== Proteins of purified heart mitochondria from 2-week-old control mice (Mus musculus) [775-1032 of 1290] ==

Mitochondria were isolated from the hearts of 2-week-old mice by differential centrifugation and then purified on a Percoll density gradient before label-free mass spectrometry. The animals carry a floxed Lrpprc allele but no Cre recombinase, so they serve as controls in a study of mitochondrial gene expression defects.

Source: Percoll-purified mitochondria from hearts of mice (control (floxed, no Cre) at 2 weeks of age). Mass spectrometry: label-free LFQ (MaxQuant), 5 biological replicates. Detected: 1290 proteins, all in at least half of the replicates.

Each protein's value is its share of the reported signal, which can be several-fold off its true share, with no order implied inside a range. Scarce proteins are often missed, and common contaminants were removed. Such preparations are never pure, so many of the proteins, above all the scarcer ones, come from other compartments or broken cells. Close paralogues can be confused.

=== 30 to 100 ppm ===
Gene	Protein name	Annotated in
2310061I04Rik	RIKEN cDNA 2310061I04 gene	
Acaa1a/Acaa1b	3-ketoacyl-CoA thiolase A, peroxisomal	peroxisome
Bola1	BolA-like protein 1	mitochondrion
Chchd1	Small ribosomal subunit protein mS37	mitochondrion and nucleus
Chchd7	Coiled-coil-helix-coiled-coil-helix domain-containing protein 7	mitochondrion
Col6a2	Collagen alpha-2(VI) chain	secreted and extracellular space
Comtd1	Catechol O-methyltransferase domain-containing protein 1	membrane
Cox15	Heme A synthase COX15	mitochondrion
Dnpep	Aspartyl aminopeptidase	cytoplasm
Eef1g	Elongation factor 1-gamma	
Etfrf1	Electron transfer flavoprotein regulatory factor 1	mitochondrion
Gars1	Glycine--tRNA ligase	cytoplasm and mitochondrion
Gpx1	Glutathione peroxidase 1	cytoplasm and mitochondrion
Hdhd2	Haloacid dehalogenase-like hydrolase domain-containing protein 2	
Hrc	Histidine rich calcium binding protein	
Kars1	Lysine--tRNA ligase	cytoplasm and cytosol
Mmab	Corrinoid adenosyltransferase MMAB	mitochondrion
Mrpl35	Large ribosomal subunit protein bL35m	mitochondrion
Mtg1	Mitochondrial ribosome-associated GTPase 1	mitochondrion
Mul1	Mitochondrial ubiquitin ligase activator of NFKB 1	mitochondrion and peroxisome
Nipsnap3b	Protein NipSnap homolog 3B	cytoplasm and cytosol
Pln	Phospholamban	endoplasmic reticulum and sarcoplasmic reticulum membrane
Ptcd2	Pentatricopeptide repeat-containing protein 2, mitochondrial	mitochondrion
Rpl19	Large ribosomal subunit protein eL19	cytoplasm
Rpl30	Large ribosomal subunit protein eL30	cytoplasm
Rpl34	Large ribosomal subunit protein eL34	cytoplasm and cytosol
Rpl9	Large ribosomal subunit protein uL6	cytoplasm
Rps3	Small ribosomal subunit protein uS3	cytoplasm and nucleus
Sfxn3	Sideroflexin-3	mitochondrion
Smim20	Small integral membrane protein 20	mitochondrion and secreted
Smim8	Small integral membrane protein 8	membrane
Uqcc5	Ubiquinol-cytochrome c reductase complex assembly factor 5	mitochondrion
Xpnpep3	Xaa-Pro aminopeptidase 3	mitochondrion and cytoplasm
Ywhag	14-3-3 protein gamma	cytoplasm and cytosol

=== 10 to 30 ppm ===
Symbol	Description	Annotated in
Abat	4-aminobutyrate aminotransferase, mitochondrial	mitochondrion
Acad10	Acyl-CoA dehydrogenase family member 10	
Actn4	Alpha-actinin-4	nucleus and cytoplasm
Actr3	Actin-related protein 3	cytoplasm and cytoskeleton
Acyp2	Acylphosphatase-2	
Ahsg	Alpha-2-HS-glycoprotein	secreted
Aimp1	Aminoacyl tRNA synthase complex-interacting multifunctional protein 1	nucleus and cytoplasm
Ak1	Adenylate kinase isoenzyme 1	cytoplasm
Akr1b7	Aldo-keto reductase family 1 member B7	cytoplasm
Alkbh7	Alpha-ketoglutarate-dependent dioxygenase alkB homolog 7, mitochondrial	mitochondrion
Apoa1	Apolipoprotein A-I	secreted
Apoh	Beta-2-glycoprotein 1	secreted
Arf1/Arf3	ADP-ribosylation factor 1	Golgi and synapse
Asph	Aspartyl/asparaginyl beta-hydroxylase	endoplasmic reticulum and sarcoplasmic reticulum membrane
Atp1a2/Atp1a3	Sodium/potassium-transporting ATPase subunit alpha-2	membrane and cell membrane
Atp5mc1/Atp5mc3/Atp5mc2	ATP synthase F(0) complex subunit C1, mitochondrial	mitochondrion
Bak1	Bcl-2 homologous antagonist/killer	mitochondrion
Bsg	Basigin	cell membrane and photoreceptor inner segment
Card19	Caspase recruitment domain-containing protein 19	endoplasmic reticulum and mitochondrion
Cav1	Caveolin-1	Golgi and cell membrane
Cavin2	Caveolae-associated protein 2	cytoplasm and cytosol
Cbr1	Carbonyl reductase [NADPH] 1	cytoplasm
Ccdc127	Coiled-coil domain-containing protein 127	
Cfl1	Cofilin-1	nucleus and cytoplasm
Cltc	Clathrin heavy chain 1	cytoplasmic vesicle membrane and membrane
Cnpy2	Protein canopy homolog 2	endoplasmic reticulum
Coa6	Cytochrome c oxidase assembly factor 6 homolog	mitochondrion
Coasy	Bifunctional coenzyme A synthase	cytoplasm and mitochondrion
Col15a1	Collagen alpha-1(XV) chain	secreted and extracellular space
Col1a1	Collagen alpha-1(I) chain	secreted and extracellular space
Col1a2	Collagen alpha-2(I) chain	secreted and extracellular space
Col4a1	Collagen alpha-1(IV) chain	secreted and extracellular space
Col4a2	Collagen alpha-2(IV) chain	secreted and extracellular space
Cox10	Protoheme IX farnesyltransferase, mitochondrial	mitochondrion
Cox11	Cytochrome c oxidase assembly protein COX11, mitochondrial	mitochondrion
Cox19	Cytochrome c oxidase assembly protein COX19	cytoplasm and cytosol
Cox8a	Cytochrome c oxidase subunit 8A, mitochondrial	mitochondrion
Cpa3	Mast cell carboxypeptidase A	cytoplasmic vesicle and secretory vesicle
Crip2	Cysteine-rich protein 2	
Ctsb	Cathepsin B	lysosome and melanosome
Ctsd	Cathepsin D	lysosome and melanosome
Cyb5a	Cytochrome b5	endoplasmic reticulum and microsome membrane
Dhx30	ATP-dependent RNA helicase DHX30	cytoplasm and mitochondrion
Dnajc30	DnaJ homolog subfamily C member 30, mitochondrial	mitochondrion
Dnm1l	Dynamin-1-like protein	cytoplasm and cytosol
Dpysl2	Dihydropyrimidinase-related protein 2	cytoplasm and cytosol
Dsp	Desmoplakin	cell junction and desmosome
Eef1d	Elongation factor 1-delta	nucleus
Ehd2	EH domain-containing protein 2	cell membrane and membrane
Eif4a1/Eif4a2	Eukaryotic initiation factor 4A-I	cytoplasm and perinuclear region
Eif5a/Eif5a2	Eukaryotic translation initiation factor 5A-1	cytoplasm and nucleus
Eno1	Alpha-enolase	cytoplasm and cell membrane
Exog	Nuclease EXOG, mitochondrial	mitochondrion
Fga	Fibrinogen alpha chain	secreted
Fgb	Fibrinogen beta chain	secreted
Fgg	Fibrinogen gamma chain	secreted
Fkbp3	Peptidyl-prolyl cis-trans isomerase FKBP3	nucleus
Flad1	FAD synthase	cytoplasm
Flnc	Filamin-C	cytoplasm and membrane
Fn1	Fibronectin	secreted and extracellular space
Fxn	Frataxin, mitochondrial	mitochondrion and cytoplasm
Gal3st4	Galactose-3-O-sulfotransferase 4	
Gcsh	Glycine cleavage system H protein, mitochondrial	mitochondrion
Gfer	FAD-linked sulfhydryl oxidase ALR	mitochondrion
Gnai2	Guanine nucleotide-binding protein G(i) subunit alpha-2	cytoplasm and cytoskeleton
Golga4	Golgin subfamily A member 4	cytoplasm and Golgi
Gpam	Glycerol-3-phosphate acyltransferase 1, mitochondrial	mitochondrion
Gpd1l	Glycerol-3-phosphate dehydrogenase 1-like protein	cytoplasm
Gpt2	Alanine aminotransferase 2	
Gpx7	Glutathione peroxidase 7	secreted
Grn	Progranulin	secreted and lysosome
Gsr	Glutathione reductase, mitochondrial	mitochondrion and cytoplasm
H1-0	Histone H1.0	nucleus and chromosome
Hax1	HCLS1-associated protein X-1	mitochondrion and endoplasmic reticulum
Hdhd3	Haloacid dehalogenase-like hydrolase domain-containing protein 3	
Hdlbp	Vigilin	cytoplasm and nucleus
Hnrnpa2b1	Heterogeneous nuclear ribonucleoproteins A2/B1	nucleus and nucleoplasm
Hnrnpk	Heterogeneous nuclear ribonucleoprotein K	cytoplasm and nucleus
Hsdl1	Inactive hydroxysteroid dehydrogenase-like protein 1	mitochondrion
Hspb1	Heat shock protein beta-1	cytoplasm and nucleus
Igfbp7	Insulin-like growth factor-binding protein 7	secreted
Ikbip	Inhibitor of nuclear factor kappa-B kinase-interacting protein	endoplasmic reticulum
Lama2	Laminin subunit alpha-2	secreted and extracellular space
Lamb1	Laminin subunit beta-1	secreted and extracellular space
Ldha	L-lactate dehydrogenase A chain	cytoplasm
Lgals1	Galectin-1	secreted and extracellular space
Lipt2	Octanoyl-[acyl-carrier-protein]:protein N-octanoyltransferase LIPT2, mitochondrial	mitochondrion
Lmna	Prelamin-A/C	nucleus and nucleoplasm
Lyrm2	LYR motif-containing protein 2	mitochondrion
Lyrm9	LYR motif-containing protein 9	
Marchf5	E3 ubiquitin-protein ligase MARCHF5	mitochondrion and endoplasmic reticulum
Mcpt4	Mast cell protease 4	
Metap1d	Methionine aminopeptidase 1D, mitochondrial	mitochondrion
Mettl15	12S rRNA N(4)-cytidine methyltransferase METTL15	mitochondrion
Mif	Macrophage migration inhibitory factor	secreted and cytoplasm
Mrm1	rRNA methyltransferase 1, mitochondrial	mitochondrion
Mrpl52	Large ribosomal subunit protein mL52	mitochondrion
Mrs2	Magnesium transporter MRS2 homolog, mitochondrial	mitochondrion
Mtatp6	ATP synthase F(0) complex subunit a	mitochondrion
Mthfd1l	Monofunctional C1-tetrahydrofolate synthase, mitochondrial	mitochondrion
Mtif3	Translation initiation factor IF-3, mitochondrial	mitochondrion
Mtpap	Poly(A) RNA polymerase, mitochondrial	cytoplasm and mitochondrion
Mtrf1l	Peptide chain release factor 1-like, mitochondrial	mitochondrion
Myh10	Myosin-10	cell projection and lamellipodium
Myl12b/Myl9	Myosin regulatory light chain 12B	
Myl4	Myosin light chain 4	
Myom1	Myomesin-1	cytoplasm and myofibril
Myom2	Myomesin 2	
Nars2	Asparaginyl-tRNA synthetase	mitochondrion
Ndrg2	Protein NDRG2	cytoplasm and perinuclear region
Ndufaf6	NADH dehydrogenase (ubiquinone) complex I, assembly factor 6	mitochondrion
Ndufaf8	NADH dehydrogenase [ubiquinone] 1 alpha subcomplex assembly factor 8	mitochondrion
Nid1	Nidogen-1	secreted and extracellular space
Nit1	Deaminated glutathione amidase	mitochondrion and cytoplasm
Nme3	Nucleoside diphosphate kinase 3	mitochondrion and cytoplasm
Npepps	Puromycin-sensitive aminopeptidase	cytoplasm and cytosol
Nsun4	5-cytosine rRNA methyltransferase NSUN4	mitochondrion
Nubpl	Iron-sulfur cluster transfer protein NUBPL	mitochondrion
Nucb1	Nucleobindin-1	Golgi and cytoplasm
Nudt13	NAD(P)H pyrophosphatase NUDT13, mitochondrial	mitochondrion
Nudt19	Acyl-coenzyme A diphosphatase NUDT19	peroxisome
Nudt2	Bis(5'-nucleosyl)-tetraphosphatase [asymmetrical]	
Nudt6	Nucleoside diphosphate-linked moiety X motif 6	cytoplasm and nucleus
Nudt9	ADP-ribose pyrophosphatase, mitochondrial	mitochondrion
Obscn	Obscurin	cytoplasm and myofibril
Oma1	Metalloendopeptidase OMA1, mitochondrial	mitochondrion
Oxld1	Oxidoreductase-like domain-containing protein 1	
Parl	Presenilin-associated rhomboid-like protein, mitochondrial	mitochondrion and nucleus
Pars2	Probable proline--tRNA ligase, mitochondrial	mitochondrion
Pcbp1	Poly(rC)-binding protein 1	nucleus and cytoplasm
Pdf	Peptide deformylase, mitochondrial	mitochondrion
Pdia4	Protein disulfide-isomerase A4	endoplasmic reticulum and melanosome
Pdlim5	PDZ and LIM domain protein 5	postsynaptic density and presynapse
Pecr	Peroxisomal trans-2-enoyl-CoA reductase	peroxisome
Pet100	Protein PET100 homolog, mitochondrial	membrane and mitochondrion
Pf4	Platelet factor 4	secreted
Pfn1	Profilin-1	cytoplasm and cytoskeleton
Pgs1	CDP-diacylglycerol--glycerol-3-phosphate 3-phosphatidyltransferase, mitochondrial	mitochondrion
Phyh	Phytanoyl-CoA dioxygenase, peroxisomal	peroxisome
Pisd	Phosphatidylserine decarboxylase proenzyme, mitochondrial	mitochondrion and cytoplasm
Plgrkt	Plasminogen receptor (KT)	cell membrane
Plod1	Procollagen-lysine,2-oxoglutarate 5-dioxygenase 1	rough endoplasmic reticulum membrane
Ppbp	Chemokine subfamily B Cys-X-Cys	
Prdx2	Peroxiredoxin-2	cytoplasm
Prdx4	Peroxiredoxin-4	cytoplasm and endoplasmic reticulum
Psap	Prosaposin	secreted and lysosome
Ptma	Prothymosin alpha	nucleus
Pygb	Glycogen phosphorylase, brain form	
Qdpr	Dihydropteridine reductase	
Rab14	Ras-related protein Rab-14	recycling endosome and early endosome membrane
Rab18	Ras-related protein Rab-18	endoplasmic reticulum and Golgi
Rab1b	Ras-related protein Rab-1B	cytoplasm and membrane
Rab21	Ras-related protein Rab-21	endoplasmic reticulum and Golgi
Rac1/Rac2	Ras-related C3 botulinum toxin substrate 1	cell membrane and melanosome
Rcn3	Reticulocalbin-3	endoplasmic reticulum
Rhoa/Rhoc	Transforming protein RhoA	cell membrane and cytoplasm
Rnf213	E3 ubiquitin-protein ligase RNF213	cytoplasm and cytosol
Rpl11	Large ribosomal subunit protein uL5	nucleus and nucleolus
Rpl22	Large ribosomal subunit protein eL22	cytoplasm
Rpl27a	Large ribosomal subunit protein uL15	cytoplasm
Rpl35	Large ribosomal subunit protein uL29	cytoplasm
Rpl35a	Large ribosomal subunit protein eL33	cytoplasm
Rpl36	Large ribosomal subunit protein eL36	cytoplasm and cytosol
Rpl36a	Large ribosomal subunit protein eL42	cytoplasm
Rpl37a	Large ribosomal subunit protein eL43	cytoplasm
Rpl38	Large ribosomal subunit protein eL38	cytoplasm
Rplp1	Large ribosomal subunit protein P1	
Rps11	Small ribosomal subunit protein uS17	cytoplasm and nucleus
Rps12	Small ribosomal subunit protein eS12	nucleus and nucleolus
Rps13	Small ribosomal subunit protein uS15	cytoplasm and nucleus
Rps16	Small ribosomal subunit protein uS9	cytoplasm and nucleus
Rps18	Small ribosomal subunit protein uS13	cytoplasm
Rps19	Small ribosomal subunit protein eS19	cytoplasm and nucleus
Rps2	Small ribosomal subunit protein uS5	cytoplasm and nucleus
Rps20	Small ribosomal subunit protein uS10	cytoplasm
Rps3a	Small ribosomal subunit protein eS1	cytoplasm and nucleus
Rps4x	Small ribosomal subunit protein eS4	cytoplasm and nucleus
Rps7	Small ribosomal subunit protein eS7	cytoplasm and cytoskeleton
Rps8	Small ribosomal subunit protein eS8	cytoplasm and membrane
Rps9	Small ribosomal subunit protein uS4	cytoplasm and nucleus
Sdhaf4	Succinate dehydrogenase assembly factor 4, mitochondrial	mitochondrion
Septin11	Septin-11	cytoplasm and cytoskeleton
Septin2	Septin-2	cytoplasm and cytoskeleton
Serbp1	SERPINE1 mRNA-binding protein 1	cytoplasm and nucleus
Sirt4	NAD-dependent protein lipoamidase sirtuin-4, mitochondrial	mitochondrion
Slc25a1	Tricarboxylate transport protein, mitochondrial	mitochondrion
Slc25a16	Solute carrier family 25 member 16	mitochondrion
Slc25a34	Solute carrier family 25 member 34	mitochondrion
Smim12	Small integral membrane protein 12	membrane
Smim26	Gene model 561, (NCBI)	
Smpx	Small muscular protein	
Snd1	Staphylococcal nuclease domain-containing protein 1	cytoplasm and nucleus
Sparc	SPARC	secreted and extracellular space
Ssr4	Translocon-associated protein subunit delta	endoplasmic reticulum
Stard7	StAR-related lipid transfer protein 7, mitochondrial	mitochondrion
Stt3a	Dolichyl-diphosphooligosaccharide--protein glycosyltransferase subunit STT3A	endoplasmic reticulum
Tagln2	Transgelin-2	
TCAIM	T-cell activation inhibitor, mitochondrial	mitochondrion
Tfb1m	Dimethyladenosine transferase 1, mitochondrial	mitochondrion
Tfrc	Transferrin receptor protein 1	cell membrane and melanosome
Thbs1	Thrombospondin-1	secreted and cell surface
Them4	Acyl-coenzyme A thioesterase THEM4	cell membrane and cell projection
Thnsl1	Threonine synthase-like 1	
Timm22	Mitochondrial import inner membrane translocase subunit Tim22	mitochondrion
Tmed9	Transmembrane emp24 domain-containing protein 9	endoplasmic reticulum and Golgi
Tmem177	Transmembrane protein 177	mitochondrion
Tmem186	Transmembrane protein 186	mitochondrion
Tmem223	Transmembrane protein 223	mitochondrion
Tnnc1	Troponin C, slow skeletal and cardiac muscles	
Tomm40l	Mitochondrial import receptor subunit TOM40B	mitochondrion
Trabd	TraB domain-containing protein	
Trak1	Trafficking kinesin-binding protein 1	cytoplasm and nucleus
Triap1	TP53-regulated inhibitor of apoptosis 1	mitochondrion
Trim72	Tripartite motif-containing protein 72	cell membrane and sarcolemma
Tspo	Translocator protein	mitochondrion and membrane
Tstd3	Thiosulfate sulfurtransferase/rhodanese-like domain-containing protein 3	
Ttc19	Tetratricopeptide repeat protein 19, mitochondrial	mitochondrion
Tuba4a	Tubulin alpha-4A chain	cytoplasm and cytoskeleton
Txn	Thioredoxin	nucleus and cytoplasm
Uba52/Rps27a/Ubb	Ubiquitin-ribosomal protein eL40 fusion protein	cytoplasm and nucleus
Uqcc6	Ubiquinol-cytochrome c reductase complex assembly factor 6	mitochondrion
Vapa	Vesicle-associated membrane protein-associated protein A	endoplasmic reticulum and cell membrane
Wars2	Tryptophan--tRNA ligase, mitochondrial	mitochondrion
Ywhae	14-3-3 protein epsilon	nucleus and cytoplasm